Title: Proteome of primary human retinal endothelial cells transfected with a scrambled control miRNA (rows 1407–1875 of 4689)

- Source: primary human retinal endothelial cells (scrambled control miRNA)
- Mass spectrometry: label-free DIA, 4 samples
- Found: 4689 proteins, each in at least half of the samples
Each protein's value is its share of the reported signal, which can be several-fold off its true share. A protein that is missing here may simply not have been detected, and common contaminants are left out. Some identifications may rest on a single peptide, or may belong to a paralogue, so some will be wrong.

1407. SMCHD1: 110 ppm
1408. SORD: 110 ppm
1409. MYL6: 110 ppm
1410. PPP6R3: 110 ppm
1411. PPM1G: 110 ppm
1412. ARMC8: 110 ppm
1413. EPB41L2: 110 ppm
1414. MRPL37: 110 ppm
1415. GNL1: 110 ppm
1416. NOP56: 110 ppm
1417. YTHDF3: 110 ppm
1418. ECPAS: 110 ppm
1419. FAM162A: 110 ppm
1420. ADAMTS4: 110 ppm
1421. PPP5C: 110 ppm
1422. NLN: 110 ppm
1423. SH3PXD2B: 110 ppm
1424. ZC3HAV1: 110 ppm
1425. CHORDC1: 110 ppm
1426. ACP2: 110 ppm
1427. UMPS: 110 ppm
1428. UBE2M: 110 ppm
1429. ADD1: 100 ppm
1430. MRPS23: 100 ppm
1431. SNW1: 100 ppm
1432. AP1M1: 100 ppm
1433. IFITM3: 100 ppm
1434. CSNK2A2: 100 ppm
1435. MRPL38: 100 ppm
1436. WFS1: 100 ppm
1437. BTF3: 100 ppm
1438. DDX47: 100 ppm
1439. HDAC2: 100 ppm
1440. GIPC1: 100 ppm
1441. RAP1A: 100 ppm
1442. SART3: 100 ppm
1443. HMBS: 100 ppm
1444. CIAO1: 100 ppm
1445. GBF1: 100 ppm
1446. GNL3: 100 ppm
1447. SAE1: 100 ppm
1448. SRP54: 100 ppm
1449. RAB21: 100 ppm
1450. TMEM33: 100 ppm
1451. ARAP3: 100 ppm
1452. GNAS: 100 ppm
1453. SCP2: 100 ppm
1454. DNAJC9: 100 ppm
1455. EEA1: 100 ppm
1456. DDB2: 100 ppm
1457. EIF2B3: 100 ppm
1458. DDX23: 100 ppm
1459. SMARCA4: 100 ppm
1460. ZC3H15: 100 ppm
1461. CEMIP2: 100 ppm
1462. LAMC1: 100 ppm
1463. HCFC1: 100 ppm
1464. MMP2: 100 ppm
1465. C1QBP: 100 ppm
1466. PSPH: 100 ppm
1467. EXOC7: 100 ppm
1468. SLC44A2: 100 ppm
1469. MRPL41: 100 ppm
1470. ATP6V1E1: 100 ppm
1471. MRPL45: 100 ppm
1472. TM9SF4: 100 ppm
1473. GET3: 100 ppm
1474. UBR4: 100 ppm
1475. APEH: 100 ppm
1476. EDC4: 100 ppm
1477. TIAL1: 100 ppm
1478. ACTR5: 100 ppm
1479. CALM1: 100 ppm
1480. GADD45GIP1: 100 ppm
1481. GBA1: 99 ppm
1482. NDUFA8: 99 ppm
1483. MRPS28: 99 ppm
1484. MGST1: 99 ppm
1485. FLOT1: 99 ppm
1486. NDUFAF1: 99 ppm
1487. NECTIN2: 99 ppm
1488. SACM1L: 99 ppm
1489. S100A11: 99 ppm
1490. EDIL3: 98 ppm
1491. BRIX1: 98 ppm
1492. RPP30: 98 ppm
1493. BCAT2: 98 ppm
1494. TIPRL: 98 ppm
1495. DNAJC10: 98 ppm
1496. GNAQ: 98 ppm
1497. GRIPAP1: 98 ppm
1498. ASL: 98 ppm
1499. NDUFA13: 98 ppm
1500. PSPC1: 98 ppm
1501. ENAH: 98 ppm
1502. LBR: 98 ppm
1503. DTD1: 97 ppm
1504. PDE12: 97 ppm
1505. TPD52L2: 97 ppm
1506. SLC25A1: 97 ppm
1507. YLPM1: 97 ppm
1508. PRKACA: 97 ppm
1509. NAP1L4: 97 ppm
1510. SNAP23: 97 ppm
1511. PIGK: 97 ppm
1512. ANKFY1: 97 ppm
1513. GLCE: 97 ppm
1514. EBP: 97 ppm
1515. RER1: 97 ppm
1516. NHP2: 97 ppm
1517. DYNLL1: 97 ppm
1518. LOXL2: 97 ppm
1519. KTN1: 96 ppm
1520. SPART: 96 ppm
1521. ESYT2: 96 ppm
1522. PGP: 96 ppm
1523. PDCD10: 96 ppm
1524. CHM: 96 ppm
1525. HERC2: 96 ppm
1526. LSS: 96 ppm
1527. PMPCA: 96 ppm
1528. SLC1A5: 96 ppm
1529. CAMK2D: 96 ppm
1530. PACSIN2: 96 ppm
1531. CRYZ: 95 ppm
1532. PWP1: 95 ppm
1533. NDUFB4: 95 ppm
1534. NDUFA9: 95 ppm
1535. LUC7L3: 95 ppm
1536. MTA2: 95 ppm
1537. MAN2C1: 95 ppm
1538. KIF2A: 95 ppm
1539. CCDC6: 95 ppm
1540. STK24: 95 ppm
1541. MRPL55: 95 ppm
1542. PTPRB: 95 ppm
1543. ALDH16A1: 94 ppm
1544. PYCR2: 94 ppm
1545. SRRM1: 94 ppm
1546. RRS1: 94 ppm
1547. NPTN: 94 ppm
1548. CEPT1: 94 ppm
1549. TXNDC17: 94 ppm
1550. NOLC1: 94 ppm
1551. NAE1: 94 ppm
1552. HIBCH: 94 ppm
1553. SCAF4: 94 ppm
1554. WRNIP1: 94 ppm
1555. DIAPH2: 93 ppm
1556. MYEF2: 93 ppm
1557. ARFGAP2: 93 ppm
1558. TRIP13: 93 ppm
1559. CHMP5: 93 ppm
1560. DRG2: 93 ppm
1561. MYO6: 93 ppm
1562. NXN: 93 ppm
1563. PPT1: 93 ppm
1564. PTRH2: 93 ppm
1565. OSBPL5: 93 ppm
1566. IMPA1: 93 ppm
1567. MYO1E: 93 ppm
1568. SDF2L1: 92 ppm
1569. TMX1: 92 ppm
1570. SQOR: 92 ppm
1571. USP47: 92 ppm
1572. BOP1: 92 ppm
1573. NOSIP: 92 ppm
1574. PIN1: 92 ppm
1575. SNRNP40: 92 ppm
1576. VAMP3: 92 ppm
1577. SCFD1: 91 ppm
1578. SMARCA5: 91 ppm
1579. USP4: 91 ppm
1580. VBP1: 91 ppm
1581. MESD: 91 ppm
1582. POLR2A: 91 ppm
1583. LAMB1: 91 ppm
1584. ATXN10: 91 ppm
1585. IMPDH1: 91 ppm
1586. FAF2: 91 ppm
1587. LRRC8A: 91 ppm
1588. ABCC1: 91 ppm
1589. GAR1: 91 ppm
1590. TRIO: 90 ppm
1591. SRSF6: 90 ppm
1592. UQCRFS1: 90 ppm
1593. SUN2: 90 ppm
1594. ALDH1A2: 90 ppm
1595. TBC1D4: 90 ppm
1596. DNASE1L1: 90 ppm
1597. AGK: 90 ppm
1598. TUBG1: 90 ppm
1599. SCARB1: 90 ppm
1600. ERP44: 90 ppm
1601. PRAF2: 90 ppm
1602. TOMM22: 90 ppm
1603. SUCLA2: 90 ppm
1604. DPP9: 90 ppm
1605. SHPRH: 89 ppm
1606. POLDIP2: 89 ppm
1607. CLPX: 89 ppm
1608. HAT1: 89 ppm
1609. PSIP1: 89 ppm
1610. MVD: 89 ppm
1611. VPS4A: 89 ppm
1612. EI24: 89 ppm
1613. NNT: 89 ppm
1614. RCN1: 89 ppm
1615. SERPINB1: 89 ppm
1616. USP39: 89 ppm
1617. ZDHHC13: 88 ppm
1618. CLUH: 88 ppm
1619. SKIC8: 88 ppm
1620. GFM1: 88 ppm
1621. MYG1: 88 ppm
1622. ARHGEF1: 88 ppm
1623. MAPKAPK2: 88 ppm
1624. UQCRC1: 88 ppm
1625. CELF2: 88 ppm
1626. CTSA: 87 ppm
1627. AIDA: 87 ppm
1628. SEPTIN10: 87 ppm
1629. NDUFS3: 87 ppm
1630. PDXK: 87 ppm
1631. CLPTM1: 87 ppm
1632. FAHD1: 87 ppm
1633. TOLLIP: 87 ppm
1634. TMTC3: 87 ppm
1635. PRKAA1: 87 ppm
1636. ARVCF: 87 ppm
1637. GMPR2: 87 ppm
1638. MRPL23: 87 ppm
1639. YKT6: 87 ppm
1640. CTPS2: 87 ppm
1641. PXDN: 87 ppm
1642. MRPL24: 87 ppm
1643. RBM17: 87 ppm
1644. NCBP1: 86 ppm
1645. MSH6: 86 ppm
1646. EIF1: 86 ppm
1647. MMRN2: 86 ppm
1648. PGRMC2: 86 ppm
1649. PITPNA: 86 ppm
1650. MAPRE2: 86 ppm
1651. MRPS9: 86 ppm
1652. NDRG1: 86 ppm
1653. SORBS3: 86 ppm
1654. STX7: 86 ppm
1655. RAB11B: 86 ppm
1656. ARF5: 86 ppm
1657. WASL: 86 ppm
1658. MGAT2: 85 ppm
1659. TP53BP1: 85 ppm
1660. PDCD11: 85 ppm
1661. DDX3Y: 85 ppm
1662. HMGA2: 85 ppm
1663. TBCA: 85 ppm
1664. MRPL39: 85 ppm
1665. TPT1: 85 ppm
1666. SON: 85 ppm
1667. PSMA5: 85 ppm
1668. GPX1: 85 ppm
1669. RETREG3: 85 ppm
1670. POGLUT3: 85 ppm
1671. UBE2E2: 85 ppm
1672. VAMP2: 85 ppm
1673. NAA50: 85 ppm
1674. AP3M1: 85 ppm
1675. CISD2: 85 ppm
1676. ITGB3: 84 ppm
1677. FMNL3: 84 ppm
1678. PNPT1: 84 ppm
1679. SELENOH: 84 ppm
1680. ISYNA1: 84 ppm
1681. TRIP11: 84 ppm
1682. CBX5: 84 ppm
1683. GIMAP8: 84 ppm
1684. LEMD2: 84 ppm
1685. RHEB: 84 ppm
1686. LUZP1: 84 ppm
1687. SHTN1: 84 ppm
1688. CUL2: 84 ppm
1689. PRPF31: 84 ppm
1690. NHLRC2: 84 ppm
1691. DHX30: 84 ppm
1692. NIPSNAP1: 84 ppm
1693. PTK2: 84 ppm
1694. PAF1: 83 ppm
1695. INF2: 83 ppm
1696. PES1: 83 ppm
1697. FKBP11: 83 ppm
1698. MRPL58: 83 ppm
1699. SULT1B1: 83 ppm
1700. PIGT: 83 ppm
1701. LUC7L: 83 ppm
1702. GRB10: 83 ppm
1703. PURA: 83 ppm
1704. DARS2: 83 ppm
1705. GALE: 83 ppm
1706. NEU1: 83 ppm
1707. TNFRSF10B: 83 ppm
1708. KIFBP: 83 ppm
1709. NCKAP1: 83 ppm
1710. HYAL2: 83 ppm
1711. BTF3L4: 83 ppm
1712. PRRC1: 82 ppm
1713. TMCO1: 82 ppm
1714. S100A13: 82 ppm
1715. PSMF1: 82 ppm
1716. LXN: 82 ppm
1717. LPCAT1: 82 ppm
1718. FAM98B: 82 ppm
1719. ITPR3: 82 ppm
1720. SEC24A: 82 ppm
1721. GNAI3: 81 ppm
1722. STAT5A: 81 ppm
1723. FTSJ3: 81 ppm
1724. MRPS27: 81 ppm
1725. MAP7D1: 81 ppm
1726. ZC3HAV1L: 81 ppm
1727. CUL3: 81 ppm
1728. SFXN1: 80 ppm
1729. QTRT1: 80 ppm
1730. ADISSP: 80 ppm
1731. NIT2: 80 ppm
1732. EIF2B1: 80 ppm
1733. WDR82: 80 ppm
1734. CRKL: 80 ppm
1735. PSMB7: 80 ppm
1736. DERL1: 80 ppm
1737. WDR3: 80 ppm
1738. ENOPH1: 80 ppm
1739. IPO4: 80 ppm
1740. NXF1: 80 ppm
1741. EIF4A2: 79 ppm
1742. AGFG1: 79 ppm
1743. PTPN12: 79 ppm
1744. SORBS2: 79 ppm
1745. ADD3: 79 ppm
1746. DCPS: 79 ppm
1747. EXOSC2: 79 ppm
1748. BYSL: 79 ppm
1749. SEPTIN9: 79 ppm
1750. RABL3: 79 ppm
1751. AAK1: 79 ppm
1752. ATP1B1: 79 ppm
1753. METTL1: 79 ppm
1754. FRG1: 79 ppm
1755. MAN2A1: 79 ppm
1756. GCDH: 79 ppm
1757. CNOT1: 79 ppm
1758. SPTBN2: 79 ppm
1759. RAVER1: 78 ppm
1760. NUP54: 78 ppm
1761. TNPO3: 78 ppm
1762. MYD88: 78 ppm
1763. CALU: 78 ppm
1764. ILVBL: 78 ppm
1765. GTF2F2: 78 ppm
1766. HSPA14: 78 ppm
1767. CCAR1: 78 ppm
1768. AK2: 78 ppm
1769. PSMD13: 77 ppm
1770. MPRIP: 77 ppm
1771. NPC2: 77 ppm
1772. FLI1: 77 ppm
1773. BCLAF1: 77 ppm
1774. SPARC: 77 ppm
1775. HAGH: 77 ppm
1776. SEC24B: 77 ppm
1777. RPS6KA3: 77 ppm
1778. HDGFL3: 77 ppm
1779. UTRN: 77 ppm
1780. FKBP10: 77 ppm
1781. NUDT4: 77 ppm
1782. NUP153: 77 ppm
1783. VKORC1L1: 76 ppm
1784. WNK1: 76 ppm
1785. BIN1: 76 ppm
1786. CORO7: 76 ppm
1787. CBL: 76 ppm
1788. NDUFS7: 76 ppm
1789. ARMCX3: 76 ppm
1790. ATP2B4: 76 ppm
1791. EIF2B4: 76 ppm
1792. MRPL4: 76 ppm
1793. EIF3F: 76 ppm
1794. MRPL18: 76 ppm
1795. FGD5: 76 ppm
1796. TPR: 76 ppm
1797. GIMAP7: 76 ppm
1798. TSFM: 75 ppm
1799. SLC25A12: 75 ppm
1800. FHIP2A: 75 ppm
1801. SNCA: 75 ppm
1802. RANBP9: 75 ppm
1803. PGAM5: 75 ppm
1804. SOD1: 75 ppm
1805. LIMA1: 75 ppm
1806. MRPL21: 75 ppm
1807. WASHC4: 75 ppm
1808. GUK1: 74 ppm
1809. PUS7: 74 ppm
1810. HDGF: 74 ppm
1811. IRAK1: 74 ppm
1812. NUP155: 74 ppm
1813. MTA1: 74 ppm
1814. PAFAH1B2: 74 ppm
1815. PAK4: 74 ppm
1816. PRPSAP1: 74 ppm
1817. DRAP1: 74 ppm
1818. SCAMP3: 74 ppm
1819. EXOC2: 74 ppm
1820. SMC1A: 74 ppm
1821. DDX50: 74 ppm
1822. PPIG: 74 ppm
1823. SEC16A: 73 ppm
1824. P4HA2: 73 ppm
1825. WDR33: 73 ppm
1826. RAB35: 73 ppm
1827. NIPSNAP2: 73 ppm
1828. NUMB: 73 ppm
1829. GIT1: 73 ppm
1830. OAS3: 73 ppm
1831. PTBP3: 73 ppm
1832. FOXK1: 73 ppm
1833. DERA: 73 ppm
1834. STUB1: 73 ppm
1835. GLTP: 73 ppm
1836. CD151: 73 ppm
1837. PPP2R5C: 73 ppm
1838. APOBEC3C: 73 ppm
1839. RRAGC: 73 ppm
1840. PTDSS1: 73 ppm
1841. GRN: 73 ppm
1842. FNDC3B: 73 ppm
1843. PPAT: 73 ppm
1844. RBMS2: 73 ppm
1845. PELP1: 72 ppm
1846. FXR2: 72 ppm
1847. SPTLC2: 72 ppm
1848. RHOG: 72 ppm
1849. CTBP1: 72 ppm
1850. RBMS1: 72 ppm
1851. TMEM214: 72 ppm
1852. ISOC1: 72 ppm
1853. CDK11B: 72 ppm
1854. ANO10: 72 ppm
1855. SART1: 72 ppm
1856. H6PD: 72 ppm
1857. MYBBP1A: 72 ppm
1858. SIPA1: 72 ppm
1859. PTGFRN: 71 ppm
1860. STING1: 71 ppm
1861. PARVB: 71 ppm
1862. TBL3: 71 ppm
1863. OCIAD2: 71 ppm
1864. PSMG1: 71 ppm
1865. SRSF5: 71 ppm
1866. POFUT1: 71 ppm
1867. USP15: 71 ppm
1868. GRK2: 71 ppm
1869. ACOT13: 71 ppm
1870. VPS11: 70 ppm
1871. SEC63: 70 ppm
1872. SELENON: 70 ppm
1873. TMX2: 70 ppm
1874. CYP51A1: 70 ppm
1875. SMARCB1: 70 ppm